Sorbic acid

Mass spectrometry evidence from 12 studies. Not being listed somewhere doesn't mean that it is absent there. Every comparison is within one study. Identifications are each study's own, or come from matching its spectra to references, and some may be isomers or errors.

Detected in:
• urine (Homo sapiens); 3 studies
• blood plasma (Homo sapiens); 2 studies
• feces (Homo sapiens); 2 studies
• milk (Capra hircus); 1 study
• blood serum (Homo sapiens); 1 study
• blood (Homo sapiens); 1 study
• kidney cortex (Mus musculus); 1 study
• blood serum (Mus musculus with Anaerostipes sp.); 1 study
• blood serum (Mus musculus with Citrobacter portucalensis); 1 study
• urine (Mus musculus with Citrobacter portucalensis); 1 study
• extensor digitorum longus muscle (Mus musculus); 1 study
• soleus muscle (Mus musculus); 1 study